## Proteome of Bacillus subtilis grown in glucose minimal medium [1-356 of 712]

Cultures of the Bacillus subtilis type strain (ATCC 6051) were grown for more than ten generations in a Bacillus minimal medium with glucose as the sole carbon source and ammonium as the nitrogen source. This is the unlabeled reference from a study that spiked glucose with carbon-13 to test protein-based stable isotope probing, so its glucose carries only the natural carbon-13 content. Whole cells were lysed in SDS buffer and digested with trypsin.

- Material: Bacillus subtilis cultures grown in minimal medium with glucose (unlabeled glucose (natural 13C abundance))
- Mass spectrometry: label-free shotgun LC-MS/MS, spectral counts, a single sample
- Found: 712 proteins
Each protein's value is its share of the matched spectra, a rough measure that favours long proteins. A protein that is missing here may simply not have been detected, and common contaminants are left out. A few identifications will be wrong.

SC09_contig4orf00744 (Flagellin): 4.5%; tpiA (Triose-phosphate isomerase): 3.1%; ahpC (Alkyl hydroperoxide reductase C): 2.9%; gap (Glyceraldehyde-3-phosphate dehydrogenase): 1.9%; katA (Catalase): 1.7%; cspB (Cold shock protein): 1.4%; cspD (Cold-shock protein CspD): 1.4%; tuf (Elongation factor Tu): 1.4%; A0A0C3JJ41 (Bifunctional 3-deoxy-7-phosphoheptulonate synthase/chorismate mutase): 1.3%; eno (Enolase): 0.99%; ilvC (Ketol-acid reductoisomerase (NADP(+))): 0.92%; groL (Chaperonin GroEL): 0.83%; lytC (N-acetylmuramoyl-L-alanine amidase LytC): 0.83%; pgk (Phosphoglycerate kinase): 0.8%; sufC (Fe-S cluster assembly ATPase SufC): 0.75%; azoRB (FMN dependent NADH:quinone oxidoreductase): 0.72%; B4122_1288 (NADH dehydrogenase): 0.71%; flgG (Flagellar basal body rod protein FlgG): 0.69%; tpx (Thiol peroxidase): 0.63%; glnA (Glutamine synthetase): 0.6%.
ridA (2-iminobutanoate/2-iminopropanoate deaminase): 0.55%; lytB (SpoIID/LytB domain-containing protein): 0.54%; dnaK (Chaperone protein DnaK): 0.53%; rplL (Large ribosomal subunit protein bL12): 0.53%; wapA (RNase WapA): 0.5%; acnA (Aconitate hydratase): 0.5%; gcvH (Glycine cleavage system H protein): 0.5%; rpsA (Small ribosomal subunit protein bS1 homolog): 0.49%; B4122_1592 (6-phosphogluconolactonase): 0.49%; tig (Trigger factor): 0.48%; tsf (Elongation factor Ts): 0.47%; B4122_3238 (Threonine synthase): 0.47%; tkt (Transketolase): 0.45%; SC09_Contig17orf00593 (UPF0173 metal-dependent hydrolase SC09_Contig17orf00593): 0.43%; gpmI (2,3-bisphosphoglycerate-independent phosphoglycerate mutase): 0.43%; gndA (6-phosphogluconate dehydrogenase, decarboxylating): 0.43%; mrgA (Metalloregulation DNA-binding stress protein): 0.42%; hbs (DNA-binding protein HBsu): 0.42%; fusA (Elongation factor G): 0.41%; B4122_3190 (Iron-sulfur cluster assembly protein SufD): 0.41%.
fbaA (Class II fructose-bisphosphate aldolase): 0.4%; sucC (Succinate--CoA ligase): 0.38%; yraA (Cysteine protease YraA): 0.37%; B4122_0283 (Gamma-D-glutamyl-meso-diaminopimelate peptidase): 0.37%; pdhC (Pyruvate dehydrogenase complex dihydrolipoyllysine-residue acetyltransferase): 0.36%; sufB (Fe-S cluster assembly protein SufB): 0.35%; guaB (Inosine-5'-monophosphate dehydrogenase): 0.35%; atpD (ATP synthase subunit beta): 0.35%; hom (Homoserine dehydrogenase): 0.34%; pdxS (Pyridoxal 5'-phosphate synthase subunit PdxS): 0.33%; icd (Isocitrate dehydrogenase): 0.33%; pepV (Dipeptidase PepV): 0.32%; yqjE (M20/M25/M40 family metallo-hydrolase): 0.32%; fsa (Probable transaldolase): 0.31%; leuB (3-isopropylmalate dehydrogenase): 0.31%; ppaC (Probable manganese-dependent inorganic pyrophosphatase): 0.3%; sodA (Superoxide dismutase): 0.3%; B4122_1849 (UTP--glucose-1-phosphate uridylyltransferase): 0.3%; trxA (Thioredoxin): 0.3%; clpC (ATP-dependent Clp protease ATP-binding subunit ClpC / Negative regulator of tic competence clcC/mecB): 0.3%.
B4122_1172 (Phenazine biosynthesis protein PhzF like): 0.3%; asd (Aspartate-semialdehyde dehydrogenase): 0.29%; B4122_4508 (Stage V sporulation protein G): 0.29%; B4122_3917 (Fe-bacillibactin uptake system FeuA Fe-bacillibactin binding): 0.29%; metE (5-methyltetrahydropteroyltriglutamate--homocysteine methyltransferase): 0.29%; B4122_2814 (23-butanediol dehydrogenase R-alcohol forming (R)-and (S)-acetoin-specific): 0.28%; rplE (Large ribosomal subunit protein uL5): 0.28%; SC09_contig4orf00321 (Cysteine desulfurase): 0.28%; mdh (Malate dehydrogenase): 0.27%; purH (Bifunctional purine biosynthesis protein PurH): 0.27%; J5227_08650 (D-3-phosphoglycerate dehydrogenase): 0.27%; odhB (Dihydrolipoyllysine-residue succinyltransferase component of 2-oxoglutarate dehydrogenase complex): 0.27%; rpsB (Small ribosomal subunit protein uS2): 0.27%; yjbT (Thiazole synthase): 0.27%; B4122_0691 (Oligopeptidase F): 0.26%; pdhB (Pyruvate dehydrogenase complex E1 component subunit beta): 0.26%; cpdG (YjcG family protein): 0.26%; rpsD (Small ribosomal subunit protein uS4): 0.25%; J5227_19555 (5-methyltetrahydropteroyltriglutamate--homocysteine S-methyltransferase): 0.25%; acpP (Acyl carrier protein): 0.25%.
pyk (Pyruvate kinase): 0.25%; ptsH (Phosphocarrier protein HPr): 0.24%; pyc (Pyruvate carboxylase): 0.24%; ptsP (Phosphoenolpyruvate-protein phosphotransferase): 0.24%; rpsG (Small ribosomal subunit protein uS7): 0.24%; yceD (Stress adaptation protein): 0.24%; atpA (ATP synthase subunit alpha): 0.24%; glyA (Serine hydroxymethyltransferase): 0.23%; tasA (Peptidase M7): 0.23%; rplA (Large ribosomal subunit protein uL1): 0.23%; pgi (Glucose-6-phosphate isomerase): 0.23%; floA (Flotillin-like protein FloA): 0.22%; degU (Two component response regulater): 0.22%; rplJ (Large ribosomal subunit protein uL10): 0.22%; mtnD (Acireductone dioxygenase): 0.22%; yjlC (DUF1641 domain-containing protein): 0.22%; cheY (Chemotaxis protein CheY): 0.22%; iseA (DL-endopeptidase inhibitor IseA): 0.21%; divIVA (Cell division initiation protein DivIVA): 0.21%; B4417_0011 (Glutamate synthase (NADPH) large chain): 0.21%.
B4122_3587 (Citrate synthase): 0.21%; yoxA (GalM): 0.21%; lytE (Peptidoglycan endopeptidase LytE): 0.21%; ilvD (Dihydroxy-acid dehydratase): 0.21%; clpX (ATP-dependent Clp protease ATP-binding subunit ClpX): 0.21%; rpoC (DNA-directed RNA polymerase subunit beta): 0.2%; thiC (Phosphomethylpyrimidine synthase): 0.2%; pgoN (Glyoxal/methylglyoxal reductase): 0.2%; frr (Ribosome-recycling factor): 0.19%; yjbV (Hydroxymethylpyrimidine/phosphomethylpyrimidine kinase): 0.19%; B4122_0297 (Nitroreductase family protein): 0.19%; yqgA (YqgA): 0.19%; mntA (Manganese ABC transporter substrate-binding protein/adhesin MntA): 0.19%; leuA (2-isopropylmalate synthase): 0.19%; tyrS (Tyrosine--tRNA ligase): 0.19%; pepT (Peptidase T): 0.19%; SC09_Contig19orf00139 (Gamma-D-glutamate-meso-diaminopimelate muropeptidase (Major autolysin)): 0.19%; rpsC (Small ribosomal subunit protein uS3): 0.19%; yumC (Ferredoxin--NADP reductase): 0.19%; purB (Adenylosuccinate lyase): 0.19%.
rpsF (30S ribosomal protein S6): 0.19%; rpsH (Small ribosomal subunit protein uS8): 0.19%; aspB (Aminotransferase): 0.19%; hpt (Hypoxanthine phosphoribosyltransferase): 0.19%; dat (D-alanine aminotransferase): 0.19%; aroC (Chorismate synthase): 0.19%; pdhA (Pyruvate dehydrogenase E1 component subunit alpha): 0.19%; ohaC (2-hydroxy-3-oxopropionate reductase): 0.18%; pheT (Phenylalanine--tRNA ligase beta subunit): 0.18%; nupN (Guanosine ABC transporter substrate-binding protein NupN): 0.18%; B4122_2216 (Peptidyl-prolyl cis-trans isomerase): 0.18%; sucD (Succinate--CoA ligase): 0.18%; greA (Transcription elongation factor GreA): 0.18%; SC09_Contig28orf00361 (Nucleoid-associated protein SC09_Contig28orf00361): 0.18%; rpsE (Small ribosomal subunit protein uS5): 0.17%; rpsJ (Small ribosomal subunit protein uS10): 0.17%; A0A8I1WKG0 (Iron uptake system lipoprotein EfeM): 0.17%; flgK (Flagellar hook-associated protein 1): 0.17%; yukE (ESAT-6-like protein): 0.17%; B4122_3063 (Quaternary amine transport ATP-binding protein): 0.17%.
fumC (Fumarate hydratase class II): 0.17%; B4122_4389 (DUF4352 domain-containing protein): 0.17%; rpoA (DNA-directed RNA polymerase subunit alpha): 0.17%; artP (Arginine ABC transporter substrate-binding protein ArtP): 0.17%; SC09_Contig19orf00480 (Aminopyrimidine aminohydrolase): 0.16%; serC (Phosphoserine aminotransferase): 0.16%; rplI (Large ribosomal subunit protein bL9): 0.16%; tufA (Elongation factor Tu) from Escherichia coli: 0.16%; aspS (Aspartate--tRNA(Asp/Asn) ligase): 0.16%; nusA (Transcription termination/antitermination protein NusA): 0.15%; purL (Phosphoribosylformylglycinamidine synthase subunit PurL): 0.15%; mtnN (5'-methylthioadenosine/S-adenosylhomocysteine nucleosidase): 0.15%; azoR (FMN dependent NADH:quinone oxidoreductase): 0.15%; B4122_2933 (Chemotaxis protein): 0.15%; sufU (Fe-S cluster assembly sulfur transfer protein SufU): 0.15%; rpsK (Small ribosomal subunit protein uS11): 0.15%; hemL (Glutamate-1-semialdehyde 2,1-aminomutase): 0.15%; carB (Carbamoyl phosphate synthase large chain): 0.15%; gltX (Glutamate--tRNA ligase): 0.15%; rpoB (DNA-directed RNA polymerase subunit beta): 0.15%.
ytwF (Rhodanese-like domain protein): 0.15%; SC09_Contig25orf00911 (Quaternary amine transport ATP-binding protein): 0.15%; papA (Aminopeptidase PapA): 0.15%; trpB (Tryptophan synthase subunit beta): 0.15%; iolS (Carbonyl reductase): 0.15%; infB (Translation initiation factor IF-2): 0.14%; B4122_1257 (Ral stress protein): 0.14%; SC09_Contig19orf01124 (3-oxoacyl-[acyl-carrier-protein] reductase): 0.14%; pyrR (Bifunctional pyrimidine operon transcriptional regulator/uracil phosphoribosyltransferase): 0.14%; luxS (S-ribosylhomocysteine lyase): 0.14%; rnjA (Ribonuclease J): 0.14%; B4122_4422 (Branched-chain-amino-acid aminotransferase): 0.14%; argD (Acetylornithine aminotransferase): 0.14%; rplC (Large ribosomal subunit protein uL3): 0.14%; A0A063XGA7 ((Fe-S)-binding protein): 0.14%; prs (Ribose-phosphate pyrophosphokinase): 0.14%; SC09_Contig19orf01469 (Glutamate synthase subunit beta): 0.14%; pyrC (Dihydroorotase): 0.14%; bioA (Adenosylmethionine-8-amino-7-oxononanoate aminotransferase): 0.14%; clpP (ATP-dependent Clp protease proteolytic subunit): 0.14%.
ftsH (ATP-dependent zinc metalloprotease FtsH): 0.14%; rplX (Large ribosomal subunit protein uL24): 0.14%; metQ (Lipoprotein): 0.14%; gatB (Aspartyl/glutamyl-tRNA(Asn/Gln) amidotransferase subunit B): 0.14%; gatA (Glutamyl-tRNA(Gln) amidotransferase subunit A): 0.13%; menB (1,4-dihydroxy-2-naphthoyl-CoA synthase): 0.13%; wprA (Cell wall-associated protease WprA): 0.13%; yneR (HesB/YadR/YfhF family protein): 0.13%; dapA (4-hydroxy-tetrahydrodipicolinate synthase): 0.13%; B4122_4876 (Phosphate acetyltransferase): 0.13%; deoB (Phosphopentomutase): 0.13%; yfmT (Benzaldehyde dehydrogenase): 0.13%; SC09_contig4orf00748 (Flagellar hook-associated protein FlgL): 0.13%; B4122_0546 (Methyl-accepting chemotaxis protein): 0.13%; P5633_18295 (Peptide-binding protein): 0.13%; cshA (DEAD-box ATP-dependent RNA helicase CshA): 0.12%; SC09_contig4orf01355 (Cobalamin-independent methionine synthase MetE C-terminal/archaeal domain-containing protein): 0.12%; rplF (Large ribosomal subunit protein uL6): 0.12%; argF (Ornithine carbamoyltransferase): 0.12%; mntB (Manganese ABC transporter ATP-binding protein MntB): 0.12%.
hemB (Delta-aminolevulinic acid dehydratase): 0.12%; gudB (Glutamate dehydrogenase): 0.12%; glxA (Glyoxalase GlxA): 0.12%; B4122_2437 (GatB/YqeY domain-containing protein): 0.12%; rpsM (Small ribosomal subunit protein uS13): 0.12%; minD (Septum site-determining protein MinD): 0.12%; prsA (Foldase protein PrsA): 0.12%; atpF (ATP synthase subunit b): 0.12%; yukJ (DUF2278 family protein): 0.12%; sdhB (succinate dehydrogenase): 0.12%; SC09_contig4orf00842 (Nitroreductase): 0.12%; ytpP (Thioredoxin family protein): 0.12%; brxB (Bacilliredoxin BrxB): 0.12%; ribH (6,7-dimethyl-8-ribityllumazine synthase): 0.12%; ilvB (Acetolactate synthase): 0.12%; yneT (CoA-binding protein): 0.12%; atpG (ATP synthase gamma chain): 0.12%; ndh (NAD(P)/FAD-dependent oxidoreductase): 0.12%; rnjB (Ribonuclease J2): 0.12%; mbl (Cell shape-determining protein MreB): 0.12%.
guaA (GMP synthase [glutamine-hydrolyzing]): 0.12%; B4122_4306 (Ferrichrome-binding periplasmic protein): 0.12%; rplQ (Large ribosomal subunit protein bL17): 0.12%; yceE (Stress adaptation protein): 0.11%; sdhA (succinate dehydrogenase): 0.11%; fliD (Flagellar hook-associated protein 2): 0.11%; ispF (2-C-methyl-D-erythritol 2,4-cyclodiphosphate synthase): 0.11%; ychF (Ribosome-binding ATPase YchF): 0.11%; A0A063XFS5 (Enoyl-[acyl-carrier-protein] reductase): 0.11%; carA (Carbamoyl phosphate synthase small chain): 0.11%; ftsZ (Cell division protein FtsZ): 0.11%; B4122_2142 (chorismate mutase): 0.11%; proA (Gamma-glutamyl phosphate reductase): 0.11%; SC09_Contig19orf00130 (Phosphoglucomutase): 0.11%; zwf (Glucose-6-phosphate 1-dehydrogenase): 0.11%; trpA (Tryptophan synthase alpha chain): 0.11%; thrB (Homoserine kinase): 0.11%; aroA (3-phosphoshikimate 1-carboxyvinyltransferase): 0.11%; rplS (Large ribosomal subunit protein bL19): 0.11%; ydbP (Thioredoxin): 0.11%.
nadE (Ammonia-dependent NAD(+) synthetase): 0.11%; glpX (Fructose-1,6-bisphosphatase): 0.11%; accA (Acetyl-coenzyme A carboxylase carboxyl transferase subunit alpha): 0.11%; GroES (Co-chaperonin GroES): 0.1%; rpsP (Small ribosomal subunit protein bS16): 0.1%; dapD (2,3,4,5-tetrahydropyridine-2,6-dicarboxylate N-acetyltransferase): 0.1%; fer (Ferredoxin): 0.1%; A0A345M3D2 (Elongation factor Tu): 0.1%; rpsS (Small ribosomal subunit protein uS19): 0.1%; abrB (Transition state genes transcriptional regulator AbrB): 0.1%; rpmC (50S ribosomal protein L29): 0.1%; accC (Biotin carboxylase): 0.1%; pnp (Polyribonucleotide nucleotidyltransferase): 0.1%; odhA (2-oxoglutarate dehydrogenase E1 component): 0.1%; asnS (Asparagine--tRNA ligase): 0.1%; A3F3C2 (indole-3-glycerol-phosphate synthase): 0.1%; J5227_11860 (Iron-containing alcohol dehydrogenase): 0.1%; argS (Arginine--tRNA ligase): 0.1%; yceH (Toxic anion resistance protein): 0.1%; J5227_04785 (assimilatory sulfite reductase (NADPH)): 0.1%.
hisC (Histidinol-phosphate aminotransferase): 0.094%; yhfI (MBL fold metallo-hydrolase): 0.094%; ytpR (DUF4479 domain-containing protein): 0.094%; pdxK (Bifunctional hydroxymethylpyrimidine kinase/phosphomethylpyrimidine kinase): 0.094%; yfhC (Nitroreductase family protein): 0.094%; SC09_contig4orf00519 (Glycine betaine/carnitine/choline ABC transporter (Osmoprotectant-binding protein)): 0.094%; fabF (3-oxoacyl-[acyl-carrier-protein] synthase 2): 0.094%; rplK (Large ribosomal subunit protein uL11): 0.094%; rplB (Large ribosomal subunit protein uL2): 0.094%; fliG (Flagellar motor switch protein FliG): 0.094%; thrS (Threonine--tRNA ligase): 0.094%; rplM (Large ribosomal subunit protein uL13): 0.094%; B4122_2913 (Glyoxalase family protein): 0.094%; cheA (Chemotaxis protein CheA): 0.094%; rpmA (Large ribosomal subunit protein bL27): 0.094%; nadC (Probable nicotinate-nucleotide pyrophosphorylase [carboxylating]): 0.094%; rplW (Large ribosomal subunit protein uL23): 0.094%; lysS (Lysine--tRNA ligase): 0.094%; lysA (Diaminopimelate decarboxylase): 0.094%; rplD (Large ribosomal subunit protein uL4): 0.094%.
pheS (Phenylalanine--tRNA ligase alpha subunit): 0.094%; rplT (50S ribosomal protein L20): 0.094%; rpsO (Small ribosomal subunit protein uS15): 0.094%; B4122_0633 (Nucleotide-binding protein B4122_0633): 0.094%; rpmE (Large ribosomal subunit protein bL31): 0.086%; hisS (Histidine--tRNA ligase): 0.086%; hpf (Ribosome hibernation promoting factor): 0.086%; purD (Phosphoribosylamine--glycine ligase): 0.086%; pyrF (Orotidine 5'-phosphate decarboxylase): 0.086%; ylaN (UPF0358 protein B4122_3473): 0.086%; purS (Phosphoribosylformylglycinamidine synthase subunit PurS): 0.086%; speE (Polyamine aminopropyltransferase): 0.086%; rplN (Large ribosomal subunit protein uL14): 0.086%; cysI (Sulfite reductase): 0.086%; grpE (Protein GrpE): 0.086%; nadA (Quinolinate synthase): 0.086%; hisG (ATP phosphoribosyltransferase): 0.086%; codY (Global transcriptional regulator CodY): 0.086%; yoxD (3-ketoacyl-ACP reductase): 0.086%; atpH (F0F1 ATP synthase subunit delta): 0.086%.
aroB (3-dehydroquinate synthase): 0.086%; serS (Serine--tRNA ligase): 0.086%; J5227_21330 (Iron-siderophore ABC transporter substrate-binding protein): 0.086%; hisIE (Histidine biosynthesis bifunctional protein HisIE): 0.086%; secA (Protein translocase subunit SecA): 0.086%; ispG (4-hydroxy-3-methylbut-2-en-1-yl diphosphate synthase (flavodoxin)): 0.086%; B4122_2052 (Low temperature requirement C protein): 0.086%; purA (Adenylosuccinate synthetase): 0.086%; ackA (Acetate kinase): 0.086%; mtnK (Methylthioribose kinase): 0.086%; sigA (RNA polymerase sigma factor SigA): 0.079%; rplV (Large ribosomal subunit protein uL22): 0.079%; accD (Acetyl-coenzyme A carboxylase carboxyl transferase subunit beta): 0.079%; yxxD (Type II toxin-antitoxin system antitoxin YxxD): 0.079%; rplO (Large ribosomal subunit protein uL15): 0.079%; efp (Elongation factor P): 0.079%; B4122_0503 (YtxH domain-containing protein): 0.079%; B4122_2631 (Peptidase M16 family): 0.079%; A0A097NV20 (Carboxylic ester hydrolase): 0.079%; pfkA (6-phosphofructokinase): 0.079%.
SC09_contig4orf00665 (NlpC/P60 domain-containing protein): 0.079%; QL281_21815 (Nudix hydrolase domain-containing protein): 0.079%; B4122_2851 (His repressor): 0.079%; galE (UDP-glucose 4-epimerase): 0.079%; ribZ (Phosphoglycolate phosphatase): 0.079%; B4122_2427 (Cytidine deaminase): 0.079%; metK (S-adenosylmethionine synthase): 0.079%; dhbB (isochorismatase): 0.079%; hslU (ATP-dependent protease ATPase subunit HslU): 0.079%; yheA (UPF0342 protein B4122_0482): 0.072%; upp (Uracil phosphoribosyltransferase): 0.072%; ffh (Signal recognition particle protein): 0.072%; hisA (1-(5-phosphoribosyl)-5-[(5-phosphoribosylamino)methylideneamino] imidazole-4-carboxamide isomerase): 0.072%; leuD (3-isopropylmalate dehydratase small subunit): 0.072%; adkA (Adenylate kinase): 0.072%; glmM (Phosphoglucosamine mutase): 0.072%; deoD (Purine-nucleoside phosphorylase): 0.072%; SC09_Contig19orf00179 (Aminotransferase): 0.072%; ponA (PBP1A family penicillin-binding protein): 0.072%; argG (Argininosuccinate synthase): 0.072%.
floT (Flotillin lipid rafts scaffold protein FloT): 0.072%; namA (NADPH dehydrogenase): 0.072%; hemC (Porphobilinogen deaminase): 0.072%; cheW (Chemotaxis protein CheW): 0.072%; bcp (thioredoxin-dependent peroxiredoxin): 0.072%; yokJ (SMI1/KNR4 family protein): 0.072%; obg (GTPase Obg): 0.072%; fabL (Enoyl-[acyl-carrier-protein] reductase FabL): 0.072%; rplR (Large ribosomal subunit protein uL18): 0.072%; brxA (Bacilliredoxin BrxA): 0.072%; cheV (Chemotaxis protein CheV): 0.072%; glxB (Methylglyoxalase): 0.072%; cspC (Cold shock protein CspA): 0.072%; rpmJ (Large ribosomal subunit protein bL36): 0.072%; purE (N5-carboxyaminoimidazole ribonucleotide mutase): 0.072%; B4122_3057 (N-acetyltransferase domain-containing protein): 0.072%.

Flagellin leads the list, alongside glycolytic enzymes (triose-phosphate isomerase, GAPDH, enolase, phosphoglycerate kinase) and the translation machinery. Oxidative-stress proteins rank high, including AhpC, catalase KatA, thiol peroxidase and the Dps-like MrgA, as do the cold shock proteins CspB and CspD, the cell-wall amidase LytC and Suf iron-sulfur cluster assembly proteins. Values are each protein's percentage share of total spectral counts, not absolute amounts, and spectral counts only roughly track abundance.